# Proteins of the whole eye of adult zebrafish (Danio rerio) kept at 26 °C [1-187 of 562]

Whole eyes were taken from adult zebrafish held at 26 °C for 21 days. This group is the control in a study of whether prolonged cold (18 °C) or warm (34 °C) water alters the eye proteome. Each sample pooled the eyes of ten fish. Because the entire eye was processed, the material mixes lens, retina, pigment epithelium, cornea, sclera and any attached blood and muscle.

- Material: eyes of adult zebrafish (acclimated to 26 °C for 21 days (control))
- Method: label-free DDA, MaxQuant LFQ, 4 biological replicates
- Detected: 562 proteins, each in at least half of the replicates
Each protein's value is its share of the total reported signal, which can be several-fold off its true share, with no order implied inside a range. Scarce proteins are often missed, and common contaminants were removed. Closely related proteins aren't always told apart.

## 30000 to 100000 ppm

| gene | accession | protein |
| --- | --- | --- |
| cryaa | Q8UUZ6 | Alpha-crystallin A chain |
| cryba1a | Q6DH14 | Beta A1-crystallin |
| crybb2 | Q52JI4 | Beta-crystallin B2 |
| crybb3 | Q52JI3 | Beta-crystallin B3 |
| crygm3 | Q5XTM9 | Crystallin, gamma M3 |
| crygs1 | Q5XTP0 | Crystallin, gamma S1 |
| crygs2 | Q5XTP1 | Crystallin, gamma S2 |
| hbaa1 | Q803Z5 | Hemoglobin subunit alpha |

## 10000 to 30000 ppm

| gene | accession | protein |
| --- | --- | --- |
| A0A8M9Q514 | A0A8M9Q514 |  |
| actba | Q7ZVI7 | Actin, cytoplasmic 1 |
| apoa1b | A0A0R4IKF0 | Apolipoprotein A-Ib |
| ba1 | Q90486 | Hemoglobin subunit beta-1 |
| ckmt2a | A0A0R4IFJ7 | Creatine kinase S-type, mitochondrial |
| cryaba | Q9PUR2 | Alpha-crystallin B chain |
| cryba2b | Q45FX9 | Beta-crystallin A2 |
| cryba4 | Q52JI7 | Beta-crystallin A4 |
| crybb1 | Q6DGZ8 | Beta-crystallin B1 |
| crybb1l2 | A7E2K5 | Crystallin, beta B1,-like 2 |
| crygm6 | Q5XTN4 | Crystallin, gamma M6 |
| crygm7 | Q5XTN3 | Crystallin, gamma M7 |
| crygmx | Q5XTN0 | Crygmx protein |
| crygs3 | Q5XTN7 | Crystallin, gamma S3 |
| crygs4 | Q5XTN2 | Crystallin, gamma S4 |
| scinla | A0JMJ1 | Macrophage-capping protein |
| si:dkey-261m9.6 | X1WHF1 | Histone H2B |
| tfa | B8JL43 | Serotransferrin |
| zgc:153409 | Q0D294 | Histone H4 |
| zgc:153846 | Q0D276 | Uncharacterized protein LOC767711 |

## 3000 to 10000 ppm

| gene name | accession | name |
| --- | --- | --- |
| actc1b | Q9I8V1 | Actin alpha cardiac muscle 1b |
| apoa1a | O42363 | Apolipoprotein A-Ia |
| apoa2 | B3DFP9 | Apolipoprotein A-II |
| atp1a3b | Q4KMK4 | Sodium/potassium-transporting ATPase subunit alpha |
| atp2a1 | Q642Z0 | Calcium-transporting ATPase |
| atp5a1 | Q08BA1 | ATP synthase subunit alpha |
| atp5b | A8WGC6 | ATP synthase subunit beta |
| ckbb | Q8AY63 | creatine kinase |
| col1a1a | Q6U1J5 | Chihuahua |
| col1a2 | Q6IQX2 | Collagen alpha-2(I) chain isoform X1 |
| cryabb | Q6DG35 | Alpha-crystallin B chain |
| cryba1b | Q6DGY4 | Crystallin, beta A1b |
| cryba1l2 | B5M4A7 | BetaA1c-crystallin |
| cryba2a | Q6IQU2 | Beta-crystallin A2 |
| crygm2a | Q4ZHG3 | Crystallin, gamma M2a |
| crygm2b | Q5XTP3 | Crygm2b protein |
| crygm4 | Q5XTN5 | Crystallin, gamma M4 |
| crygna | Q5XTN8 | Gamma-crystallin N-A |
| crygnb | Q6DGY7 | Gamma-crystallin N-B |
| eno1a | Q6IQP5 | phosphopyruvate hydratase |
| es1 | Q90257 | ES1 protein, mitochondrial |
| gapdh-2 | Q5MJ86 | Glyceraldehyde-3-phosphate dehydrogenase 2 |
| gnat1 | Q90WX6 | Guanine nucleotide-binding protein (G protein), alpha transducing activity polypeptide 1 |
| gnb1b | Q803H5 | Gnb1l protein |
| grifin | Q6DGJ1 | Grifin |
| idh2 | Q7ZUP6 | Isocitrate dehydrogenase |
| ldhba | Q9PVK4 | L-lactate dehydrogenase B-A chain |
| myhz1.1 | B8A568 | Myosin, heavy polypeptide 1.1, skeletal muscle |
| rho | P35359 | Rhodopsin |
| slc25a5 | Q8JHI0 | ADP/ATP translocase |
| tkta | E7F8S4 | Transketolase |
| tuba1b | B8A516 | Tubulin alpha chain |
| tubb4b | Q6P5M9 | Tubulin beta chain |
| zgc:195633 | F1QTL1 | Histone H2A |

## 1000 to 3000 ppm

| gene | accession | description |
| --- | --- | --- |
| aldoaa | Q803Q7 | Fructose-bisphosphate aldolase |
| aldocb | Q8JH70 | Fructose-bisphosphate aldolase C-B |
| arr3a | Q6DH07 | Arrestin-C |
| bfsp1 | A0A8N7UVS8 | Filensin |
| bfsp2 | A0A8M2BAL8 | Phakinin isoform X2 |
| cahz | Q92051 | Carbonic anhydrase |
| cfl1 | Q6TH32 | Cofilin-1 |
| coch | Q8AW56 | Cochlin |
| col1a1b | A0A8M2B227 | Collagen, type I, alpha 1b isoform X1 |
| col6a1 | F1Q6P3 | Collagen, type VI, alpha 1 |
| col6a2 | E7FCV8 | Collagen alpha-2(VI) chain |
| cryba1l1 | Q567D9 | Crystallin, beta A1, like |
| crygmxl2 | Q4VBU2 | Crystallin, gamma MX,-like 2 |
| cst14b.1 | Q08BN2 | Cystatin-B |
| eef1a | Q92005 | Elongation factor 1-alpha |
| fabp4a | Q66I80 | Fatty acid binding protein 11a |
| glula | Q7T2P7 | Glutamine synthetase |
| gnat2 | Q90WX5 | Cone transducin alpha subunit |
| gnb3b | Q6P025 | Gnb3 protein |
| got1 | Q7ZUW8 | Aspartate aminotransferase |
| gstp1 | Q9DDU5 |  |
| hbaa2 | Q6ZM13 | Hemoglobin, alpha adult 2 |
| histh1l1 | Q568D0 | Histone H1 |
| hpx | Q6PHG2 | Hemopexin |
| hspa8 | Q90473 | Heat shock cognate 71 kDa protein |
| krt8 | Q6NWF6 | Keratin, type II cytoskeletal 8 |
| mdh2 | Q7T334 | Malate dehydrogenase |
| mylpfa/mylpfb | O93409 | Myosin regulatory light chain 2, skeletal muscle isoform A |
| ntrnl3 | A0A140LH64 | Aerolysin-like |
| pgk1 | Q7ZV29 | Phosphoglycerate kinase |
| pkma | A0A0R4IGP6 | Pyruvate kinase |
| postnb | Q75U66 | Periostin |
| rlbp1b | Q6P027 | Cellular retinaldehyde-binding protein b |
| rpe65a | Q6PBW5 | Retinoid isomerohydrolase |
| saga | Q6NUV2 | S-arrestin |
| serpina1 | Q5SPJ4 | Alpha-1-antitrypsin precursor |
| serpinb1 | Q6DG30 | Leukocyte elastase inhibitor |
| si:dkey-108k21.21 | A0A2R8Q0U0 | Histone H1 |
| sptan1 | A0A8M9PQF2 | Spectrin alpha chain, non-erythrocytic 1 |
| tnn | B0S6K6 | Tenascin N |
| vat1 | Q8JFV8 | Synaptic vesicle membrane protein VAT-1 homolog |
| vim | Q9YHX5 | Vimentin |
| ywhaba | Q5PRD0 | 14-3-3 protein beta/alpha-A |

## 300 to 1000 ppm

| gene | accession | description |
| --- | --- | --- |
| A0A8M2BB06 | A0A8M2BB06 |  |
| A0A8M9QK52 | A0A8M9QK52 |  |
| aco2 | Q6PEI6 | Aconitate hydratase, mitochondrial |
| aldh9a1a | Q7ZVB2 | 4-trimethylaminobutyraldehyde dehydrogenase A |
| anp32e | Q6NUW5 | Acidic leucine-rich nuclear phosphoprotein 32 family member E |
| anxa1a | Q804H2 | Annexin |
| anxa2a | Q804G9 | Annexin |
| anxa4 | Q804G7 | Annexin |
| anxa5b | Q803A1 | Annexin |
| apoa4b.1 | Q3B7G4 | Apolipoprotein A-IV |
| apoc1 | E9QFX0 | Apolipoprotein C-I |
| atp2a1l | A0JMP4 | Calcium-transporting ATPase |
| atp5f1c | A0A8M1P9B7 | ATP synthase subunit gamma |
| atp5pb | Q5XJJ3 | ATP synthase subunit b |
| atp5pd | Q6PC77 | ATP synthase subunit d, mitochondrial |
| c3a.1 | A0A8M1P7C1 | Complement C3a.1 precursor |
| calm1a | Q6PI52 | Calmodulin |
| cirbpa | Q566W6 | Cold-inducible RNA-binding protein A |
| ckmt2b | Q6PC86 | Creatine kinase S-type, mitochondrial |
| cltca | F1R966 | Clathrin heavy chain |
| col28a1a | C0H5W1 | Collagen type XXVIII alpha 1 a |
| crp3 | A3KPG5 | Pentraxin family member |
| crybb1l1 | E7F8M1 | Beta-crystallin B1 |
| cs | Q7ZVY5 | Citrate synthase, mitochondrial |
| dcn | Q803T1 | Decorin |
| eef2b | Q6P3J5 | Elongation factor 2b |
| eno1b | Q6PC89 | phosphopyruvate hydratase |
| fetub | E7FE90 | Fetuin B |
| fga | B8A5L6 | Fibrinogen alpha chain |
| fgb | Q6NYE1 | Fibrinogen beta chain |
| fgg | Q7ZVG7 | Fgg protein |
| flna | A0A8M3AV82 | Filamin-A isoform X2 |
| gngt1 | Q6PBN9 | Guanine nucleotide-binding protein subunit gamma |
| got2a | Q7SYK7 | Aspartate aminotransferase, mitochondrial |
| got2b | Q7ZWF5 | Aspartate aminotransferase |
| grk1a | Q1XHM0 | G protein-coupled receptor kinase |
| gstm.1 | Q6PFJ6 | glutathione transferase |
| hbba2 | Q6ZM12 | Hemoglobin, beta adult 2 |
| hsp90a.1 | Q90474 | Heat shock protein HSP 90-alpha 1 |
| inaa | A2ATX5 | Internexin neuronal intermediate filament protein, alpha a |
| jac8 | A8WG86 | Jacalin 8 |
| krt18 | Q7ZTS4 | Keratin, type I cytoskeletal 18 |
| lum | Q6IQQ7 | Lumican |
| marcksl1b | Q6NWH2 | MARCKS-related protein 1-B |
| matn1 | A0A8M9PN77 | Matrilin-1 |
| mb | Q6VN46 | Myoglobin |
| mbpa | F8W3W8 | Myelin basic protein |
| mdh1aa | Q801E6 | Malate dehydrogenase |
| MLC3SM | Q6TNS5 | Myosin light chain alkali, smooth-muscle isoform |
| mpz | Q8JFG6 | Myelin protein P0 precursor |
| myh7bb | E9QF07 | Myosin-7B |
| mylz3 | Q9I8U7 | Fast skeletal muscle myosin light polypeptide 3 |
| nme2a | Q6PC37 | Nucleoside diphosphate kinase |
| nme2b.2 | Q7SXL4 | Nucleoside diphosphate kinase |
| nme3 | Q9PTF3 | Nucleoside diphosphate kinase 3 |
| nnt | Q6NYQ7 | NAD(P) transhydrogenase, mitochondrial |
| nsfa | B7ZV62 | Vesicle-fusing ATPase |
| opn1sw1 | Q9W6A9 | Opsin-1, short-wave-sensitive 1 |
| opn1sw2 | Q9W6A8 | Opsin-1, short-wave-sensitive 2 |
| pde6b | E7F5I9 | Phosphodiesterase |
| ppiab | Q6PC53 | Peptidyl-prolyl cis-trans isomerase |
| prdx2 | Q6DGJ6 | Peroxiredoxin-1 |
| pvalb4 | Q6IMW7 | Parvalbumin |
| pygmb | E7EXT3 | Alpha-1,4 glucan phosphorylase |
| rbp3 | F1Q9N9 | Retinol-binding protein 3 |
| rlbp1a | Q6PC74 | Cellular retinaldehyde-binding protein a |
| rom1a | Q6NYK2 | Retinal outer segment membrane protein 1a |
| slc25a3a | Q6PC47 | Solute carrier family 25 member 3 |
| tpi1b | Q90XG0 | Triosephosphate isomerase B |
| tpm3 | I3ISQ1 | Tropomyosin 3 |
| tuba8l4 | Q7ZVI6 | Tubulin alpha chain |
| tubb1 | E7FC32 | Tubulin beta chain |
| tubb2b | A0A8M1N7Z8 | Tubulin beta chain |
| tyrp1b | Q6DGE4 | 5,6-dihydroxyindole-2-carboxylic acid oxidase |
| uba52 | Q3B7P7 | Ubiquitin-ribosomal protein eL40 fusion protein |
| vdac1 | Q6NWC1 | Non-selective voltage-gated ion channel VDAC1 |
| vdac2 | Q8AWD0 | Non-selective voltage-gated ion channel VDAC2 |
| vtg4 | A0A8M1NAN4 | Vitellogenin 4 precursor |
| vtg5 | A0A8M1N6R0 | Vitellogenin 5 precursor |
| vtg7 | A3KMS4 | Vitellogenin 7 precursor |
| ywhabl | Q6PC82 | Tyrosine 3-monooxygenase/tryptophan 5-monooxygenase activation protein, beta polypeptide like |
| ywhaqb | Q803M8 | 14-3-3 protein theta |

Lens crystallins of the alpha, beta and gamma families fill most of the top of the list, as expected for a whole eye in which the lens is packed with these proteins. Hemoglobin, apolipoproteins and serotransferrin come from blood carried in the eye, while rhodopsin, the rod transducin alpha subunit and recoverin mark the photoreceptors of the retina. Skeletal-muscle myosin heavy chain and cardiac-type actin probably come from extraocular muscle left attached during dissection. Values are each protein's share of the total quantified intensity, not absolute amounts. The four replicates are described as technical repeats of pooled eyes from ten fish, not as separate individuals.